Uncharacterized protein (PIGS) in Gallus gallus

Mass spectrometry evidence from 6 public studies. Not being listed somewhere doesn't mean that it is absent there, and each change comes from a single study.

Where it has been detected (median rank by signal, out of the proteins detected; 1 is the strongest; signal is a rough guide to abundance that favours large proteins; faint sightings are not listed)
  DT40 cells; rank 2000 of 5100 (2 studies, 1800 to 2200)
  chondrogenic micromass culture; rank 2400 of 5900 (1 study)
  liver; rank 3100 of 5300 (1 study)
  brain; rank 3500 of 6300 (1 study)

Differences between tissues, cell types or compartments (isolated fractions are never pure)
  migrasomes (collagen) vs cell body — Gallus gallus embryo cells — 3.7× higher (n=3)
  migrasomes (trypsin) vs cell body — Gallus gallus embryo cells — 2.7× higher (n=2)